## Proteins in leaf apoplastic fluid of Arabidopsis thaliana infected with Albugo laibachii Nc14 (1 to 126 of 2018)

Albugo laibachii is a white rust oomycete specialised on Arabidopsis. Like other Albugo species it is an obligate biotroph that grows in the intercellular spaces of the leaf. Leaves were sampled 10 days after inoculation with isolate Nc14, and apoplastic fluid was extracted by vacuum infiltration and gentle centrifugation. Proteins were matched to both host and Albugo predicted proteomes.

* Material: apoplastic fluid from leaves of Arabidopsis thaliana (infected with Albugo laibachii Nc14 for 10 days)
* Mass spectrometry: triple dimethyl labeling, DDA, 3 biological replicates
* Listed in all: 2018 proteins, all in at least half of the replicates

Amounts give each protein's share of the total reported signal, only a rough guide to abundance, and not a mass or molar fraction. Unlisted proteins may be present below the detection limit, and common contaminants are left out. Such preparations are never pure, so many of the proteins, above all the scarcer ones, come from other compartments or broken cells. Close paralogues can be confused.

| Rank | Gene | Protein id | Description | Organism | Amount (ppm) |
| --- | --- | --- | --- | --- | --- |
| 1 | rbcL | O03042 | Ribulose bisphosphate carboxylase large chain | Arabidopsis thaliana | 120000 |
| 2 | RBCS-3B/RBCS-2B | P10798 | Ribulose bisphosphate carboxylase small subunit 3B, chloroplastic | Arabidopsis thaliana | 39000 |
| 3 | TGG1 | P37702 | Myrosinase 1 | Arabidopsis thaliana | 23000 |
| 4 | ESP | Q8RY71 | N-(sulfonatooxy)alkenimidothioic acid sulfate-lyase (epithionitrile-forming) | Arabidopsis thaliana | 22000 |
| 5 | RBCS-1A | P10795 | Ribulose bisphosphate carboxylase small subunit 1A, chloroplastic | Arabidopsis thaliana | 21000 |
| 6 | At1g29670 | Q9C7N4 | GDSL esterase/lipase At1g29670 | Arabidopsis thaliana | 21000 |
| 7 | At1g78830 | Q9ZVA2 | EP1-like glycoprotein 2 | Arabidopsis thaliana | 16000 |
| 8 | T12E18_90 | Q9M2U7 | AT3g54400/T12E18_90 | Arabidopsis thaliana | 15000 |
| 9 | SBT1.7 | O65351 | Subtilisin-like protease SBT1.7 | Arabidopsis thaliana | 15000 |
| 10 | LEC | Q9LJR2 | Lectin-like protein LEC | Arabidopsis thaliana | 13000 |
| 11 | At4g20830 | Q9SVG4 | Berberine bridge enzyme-like 19 | Arabidopsis thaliana | 13000 |
| 12 | BG2 | P33157 | Glucan endo-1,3-beta-glucosidase, acidic isoform | Arabidopsis thaliana | 12000 |
| 13 | AED3 | O04496 | Aspartyl protease AED3 | Arabidopsis thaliana | 12000 |
| 14 | LTP1 | Q42589 | Non-specific lipid-transfer protein 1 | Arabidopsis thaliana | 12000 |
| 15 | At1g33590 | F4HR88 | Leucine-rich repeat (LRR) family protein | Arabidopsis thaliana | 11000 |
| 16 | F8K7.9 | Q9XI11 | DPP6 amino-terminal domain protein | Arabidopsis thaliana | 11000 |
| 17 | FBA2 | Q944G9 | Fructose-bisphosphate aldolase 2, chloroplastic | Arabidopsis thaliana | 9600 |
| 18 | CCI40267.1 | CCI40267.1 | unnamed protein product | Albugo laibachii | 8600 |
| 19 | GLU1 | Q9ZNZ7 | Ferredoxin-dependent glutamate synthase 1, chloroplastic/mitochondrial | Arabidopsis thaliana | 7800 |
| 20 | sks5 | Q9SGR6 | AT1G76160 protein | Arabidopsis thaliana | 7600 |
| 21 | GSTF2 | P46422 | Glutathione S-transferase F2 | Arabidopsis thaliana | 7400 |
| 22 | At3g16530 | Q9LK72 | Lectin-like protein At3g16530 | Arabidopsis thaliana | 6900 |
| 23 | BGAL6 | Q9FFN4 | Beta-galactosidase 6 | Arabidopsis thaliana | 6800 |
| 24 | CYP20-3 | P34791 | Peptidyl-prolyl cis-trans isomerase CYP20-3, chloroplastic | Arabidopsis thaliana | 6700 |
| 25 | MS1 | O50008 | 5-methyltetrahydropteroyltriglutamate--homocysteine methyltransferase 1 | Arabidopsis thaliana | 6500 |
| 26 | CCI47110.1 | CCI47110.1 | unnamed protein product | Albugo laibachii | 6300 |
| 27 | DRT112 | P42699 | Plastocyanin major isoform, chloroplastic | Arabidopsis thaliana | 6200 |
| 28 | At1g75040 | P28493 | Pathogenesis-related protein 5 | Arabidopsis thaliana | 5600 |
| 29 | DHAR1 | Q9FWR4 | Glutathione S-transferase DHAR1, mitochondrial | Arabidopsis thaliana | 5400 |
| 30 | BXL1 | Q9FGY1 | Beta-D-xylosidase 1 | Arabidopsis thaliana | 5200 |
| 31 | FSD1 | P21276 | Superoxide dismutase [Fe] 1, chloroplastic | Arabidopsis thaliana | 5000 |
| 32 | PER34 | Q9SMU8 | Peroxidase 34 | Arabidopsis thaliana | 4900 |
| 33 | At1g78820 | Q9ZVA1 | EP1-like glycoprotein 1 | Arabidopsis thaliana | 4800 |
| 34 | GER3 | P94072 | Germin-like protein subfamily 3 member 3 | Arabidopsis thaliana | 4700 |
| 35 | GLDP1 | Q94B78 | Glycine dehydrogenase (decarboxylating) 1, mitochondrial | Arabidopsis thaliana | 4600 |
| 36 | CRRSP55 | Q9LV60 | Cysteine-rich repeat secretory protein 55 | Arabidopsis thaliana | 4600 |
| 37 | FLA8 | O22126 | Fasciclin-like arabinogalactan protein 8 | Arabidopsis thaliana | 4500 |
| 38 | GGAT1 | Q9LR30 | Glutamate--glyoxylate aminotransferase 1 | Arabidopsis thaliana | 4300 |
| 39 | F17A17.37 | Q9SFB1 | F17A17.37 protein | Arabidopsis thaliana | 4300 |
| 40 | BGAL2 | Q9LFA6 | Beta-galactosidase 2 | Arabidopsis thaliana | 4200 |
| 41 | MDH1 | P93819 | Malate dehydrogenase 1, cytoplasmic | Arabidopsis thaliana | 4200 |
| 42 | CYS4 | Q84WT8 | Cysteine proteinase inhibitor 4 | Arabidopsis thaliana | 4100 |
| 43 | BGAL8 | Q9SCV4 | Beta-galactosidase 8 | Arabidopsis thaliana | 4100 |
| 44 | BGAL4 | Q9SCV8 | Beta-galactosidase 4 | Arabidopsis thaliana | 4000 |
| 45 | BAS1 | Q96291 | 2-Cys peroxiredoxin BAS1, chloroplastic | Arabidopsis thaliana | 4000 |
| 46 | HPR | Q9C9W5 | Glycerate dehydrogenase HPR, peroxisomal | Arabidopsis thaliana | 4000 |
| 47 | CTIMC | P48491 | Triosephosphate isomerase, cytosolic | Arabidopsis thaliana | 4000 |
| 48 | GDH3 | Q9LQL0 | Glycine cleavage system H protein 3, mitochondrial | Arabidopsis thaliana | 4000 |
| 49 | At2g14610 | P33154 | Pathogenesis-related protein 1 | Arabidopsis thaliana | 3700 |
| 50 | At3g55800 | P46283 | Sedoheptulose-1,7-bisphosphatase, chloroplastic | Arabidopsis thaliana | 3600 |
| 51 | At5g13980 | Q8LPJ3 | Probable alpha-mannosidase At5g13980 | Arabidopsis thaliana | 3600 |
| 52 | ENODL2 | Q9T076 | Early nodulin-like protein 2 | Arabidopsis thaliana | 3500 |
| 53 | RBCS-1B | P10796 | Ribulose bisphosphate carboxylase small subunit 1B, chloroplastic | Arabidopsis thaliana | 3500 |
| 54 | XTH24 | P24806 | Xyloglucan endotransglucosylase/hydrolase protein 24 | Arabidopsis thaliana | 3500 |
| 55 | BXL4 | Q9FLG1 | Beta-D-xylosidase 4 | Arabidopsis thaliana | 3500 |
| 56 | ENO2 | P25696 | Bifunctional enolase 2/transcriptional activator | Arabidopsis thaliana | 3400 |
| 57 | At1g03680 | O48737 | Thioredoxin M1, chloroplastic | Arabidopsis thaliana | 3300 |
| 58 | AED1 | Q9LEW3 | Aspartyl protease AED1 | Arabidopsis thaliana | 3100 |
| 59 | KIN2 | P31169 | Stress-induced protein KIN2 | Arabidopsis thaliana | 3100 |
| 60 | PAE7 | Q940J8 | Pectin acetylesterase 7 | Arabidopsis thaliana | 3100 |
| 61 | APP1 | F4JQH3 | Aminopeptidase P1 | Arabidopsis thaliana | 3000 |
| 62 | At2g34930 | O64757 | Disease resistance family protein / LRR family protein | Arabidopsis thaliana | 3000 |
| 63 | PPC2 | Q5GM68 | Phosphoenolpyruvate carboxylase 2 | Arabidopsis thaliana | 3000 |
| 64 | PAE11 | Q9FH82 | Pectin acetylesterase 11 | Arabidopsis thaliana | 2900 |
| 65 | AGAL1 | Q9FT97 | Alpha-galactosidase 1 | Arabidopsis thaliana | 2900 |
| 66 | CFBP1 | P25851 | Fructose-1,6-bisphosphatase 1, chloroplastic | Arabidopsis thaliana | 2900 |
| 67 | ASD1 | Q9SG80 | Alpha-L-arabinofuranosidase 1 | Arabidopsis thaliana | 2900 |
| 68 | LTP3 | Q9LLR7 | Non-specific lipid-transfer protein 3 | Arabidopsis thaliana | 2900 |
| 69 | LFNR2 | Q8W493 | Ferredoxin--NADP reductase, leaf isozyme 2, chloroplastic | Arabidopsis thaliana | 2800 |
| 70 | PSBP1 | Q42029 | Oxygen-evolving enhancer protein 2-1, chloroplastic | Arabidopsis thaliana | 2800 |
| 71 | At2g43620 | O22841 | Endochitinase At2g43620 | Arabidopsis thaliana | 2800 |
| 72 | XYL1 | Q9S7Y7 | Alpha-xylosidase 1 | Arabidopsis thaliana | 2600 |
| 73 | AIR12 | Q94BT2 | Auxin-induced in root cultures protein 12 | Arabidopsis thaliana | 2600 |
| 74 | ENODL19 | Q9STZ8 | Early nodulin-like protein 19 | Arabidopsis thaliana | 2600 |
| 75 | CORI3 | Q9SUR6 | Cystine lyase CORI3 | Arabidopsis thaliana | 2600 |
| 76 | PAP26 | Q949Y3 | Bifunctional purple acid phosphatase 26 | Arabidopsis thaliana | 2500 |
| 77 | PRXQ | Q9LU86 | Peroxiredoxin Q, chloroplastic | Arabidopsis thaliana | 2500 |
| 78 | CHI | O24603 | Endochitinase CHI | Arabidopsis thaliana | 2400 |
| 79 | At1g32060 | P25697 | Phosphoribulokinase, chloroplastic | Arabidopsis thaliana | 2300 |
| 80 | At2g15220 | Q9SKL6 | At2g15220/F15A23.4 | Arabidopsis thaliana | 2300 |
| 81 | At1g78850 | Q9ZVA4 | EP1-like glycoprotein 3 | Arabidopsis thaliana | 2200 |
| 82 | CPN60A1 | P21238 | Chaperonin 60 subunit alpha 1, chloroplastic | Arabidopsis thaliana | 2200 |
| 83 | At1g53240 | Q9ZP06 | Malate dehydrogenase 1, mitochondrial | Arabidopsis thaliana | 2200 |
| 84 | MPA1 | Q8H0S9 | Puromycin-sensitive aminopeptidase | Arabidopsis thaliana | 2200 |
| 85 | T1E4.2 | Q9FW48 | Leucine-rich repeat (LRR) family protein | Arabidopsis thaliana | 2200 |
| 86 | NADP-ME2 | Q9LYG3 | NADP-dependent malic enzyme 2 | Arabidopsis thaliana | 2200 |
| 87 | GDPDL1 | Q7Y208 | Glycerophosphodiester phosphodiesterase GDPDL1 | Arabidopsis thaliana | 2100 |
| 88 | FLA9 | Q9ZWA8 | Fasciclin-like arabinogalactan protein 9 | Arabidopsis thaliana | 2100 |
| 89 | FBA1 | Q9SJU4 | Fructose-bisphosphate aldolase 1, chloroplastic | Arabidopsis thaliana | 2100 |
| 90 | SKU5 | Q9SU40 | Monocopper oxidase-like protein SKU5 | Arabidopsis thaliana | 2100 |
| 91 | PREP1 | Q9LJL3 | Presequence protease 1, chloroplastic/mitochondrial | Arabidopsis thaliana | 2100 |
| 92 | CPN60B1 | P21240 | Chaperonin 60 subunit beta 1, chloroplastic | Arabidopsis thaliana | 2100 |
| 93 | ASP5 | P46248 | Aspartate aminotransferase, chloroplastic | Arabidopsis thaliana | 2100 |
| 94 | At2g37660 | O80934 | Uncharacterized protein At2g37660, chloroplastic | Arabidopsis thaliana | 2100 |
| 95 | PGIP1 | Q9M5J9 | Polygalacturonase inhibitor 1 | Arabidopsis thaliana | 2000 |
| 96 | SBT1.4 | Q9LVJ1 | Subtilisin-like protease SBT1.4 | Arabidopsis thaliana | 2000 |
| 97 | GSTU19 | Q9ZRW8 | Glutathione S-transferase U19 | Arabidopsis thaliana | 2000 |
| 98 | At1g29660 | Q9C7N5 | GDSL esterase/lipase At1g29660 | Arabidopsis thaliana | 1900 |
| 99 | OASA1 | P47998 | Cysteine synthase 1 | Arabidopsis thaliana | 1900 |
| 100 | F14M19.180 | Q940G5 | Glucose-6-phosphate 1-epimerase | Arabidopsis thaliana | 1900 |
| 101 | PGLP1A/PGLP1B | P0DKC3 | Phosphoglycolate phosphatase 1A, chloroplastic | Arabidopsis thaliana | 1900 |
| 102 | DGR2 | Q94F20 | Protein DUF642 L-GALACTONO-1,4-LACTONE-RESPONSIVE GENE 2 | Arabidopsis thaliana | 1900 |
| 103 | GLX1 | O65398 | Lactoylglutathione lyase GLX1 | Arabidopsis thaliana | 1900 |
| 104 | CYCLASE1 | Q93V74 | Cyclase-like protein 1 | Arabidopsis thaliana | 1900 |
| 105 | F9D16.140 | Q9SUR0 | AT4G23670 protein | Arabidopsis thaliana | 1800 |
| 106 | SCPL20 | Q8L7B2 | Serine carboxypeptidase-like 20 | Arabidopsis thaliana | 1800 |
| 107 | BXL5 | Q9LJN4 | Probable beta-D-xylosidase 5 | Arabidopsis thaliana | 1800 |
| 108 | PPA6 | Q9LXC9 | Soluble inorganic pyrophosphatase 6, chloroplastic | Arabidopsis thaliana | 1800 |
| 109 | CSP41B | Q9SA52 | Chloroplast stem-loop binding protein of 41 kDa b, chloroplastic | Arabidopsis thaliana | 1800 |
| 110 | RIDA | Q94JQ4 | Reactive Intermediate Deaminase A, chloroplastic | Arabidopsis thaliana | 1800 |
| 111 | XTH4 | Q39099 | Xyloglucan endotransglucosylase/hydrolase protein 4 | Arabidopsis thaliana | 1800 |
| 112 | At5g02240 | Q94EG6 | Uncharacterized protein At5g02240 | Arabidopsis thaliana | 1700 |
| 113 | CRK9 | O65469 | Putative cysteine-rich receptor-like protein kinase 9 | Arabidopsis thaliana | 1700 |
| 114 | SKS6 | F4I7X1 | SKU5-similar 6 | Arabidopsis thaliana | 1700 |
| 115 | GAPA1 | P25856 | Glyceraldehyde-3-phosphate dehydrogenase GAPA1, chloroplastic | Arabidopsis thaliana | 1600 |
| 116 | BCA2 | P42737 | Beta carbonic anhydrase 2, chloroplastic | Arabidopsis thaliana | 1600 |
| 117 | At3g26720 | P94078 | Alpha-mannosidase At3g26720 | Arabidopsis thaliana | 1600 |
| 118 | TKL-1 | Q8RWV0 | Transketolase-1, chloroplastic | Arabidopsis thaliana | 1600 |
| 119 | AOR | Q9ZUC1 | NADPH-dependent alkenal/one oxidoreductase, chloroplastic | Arabidopsis thaliana | 1600 |
| 120 | ACO1 | Q42560 | Aconitate hydratase 1 | Arabidopsis thaliana | 1600 |
| 121 | At4g20840 | Q9SVG3 | Berberine bridge enzyme-like 21 | Arabidopsis thaliana | 1600 |
| 122 | ASPG1 | Q9LS40 | Protein ASPARTIC PROTEASE IN GUARD CELL 1 | Arabidopsis thaliana | 1600 |
| 123 | BG3 | F4J270 | Probable glucan endo-1,3-beta-glucosidase BG3 | Arabidopsis thaliana | 1600 |
| 124 | CAT3 | Q42547 | Catalase-3 | Arabidopsis thaliana | 1600 |
| 125 | At3g15360 | Q9SEU6 | Thioredoxin M4, chloroplastic | Arabidopsis thaliana | 1600 |
| 126 | GAPC2 | Q9FX54 | Glyceraldehyde-3-phosphate dehydrogenase GAPC2, cytosolic | Arabidopsis thaliana | 1500 |

The most abundant proteins resemble those of uninfected apoplast. These include Rubisco, myrosinase TGG1, epithiospecifier protein ESP, GDSL esterase/lipase and subtilase SBT1.7. Defence proteins such as LEC, the glucanase BG2, PR5 and PR1 are present at moderate levels, and a few unnamed Albugo proteins also appear among the abundant entries.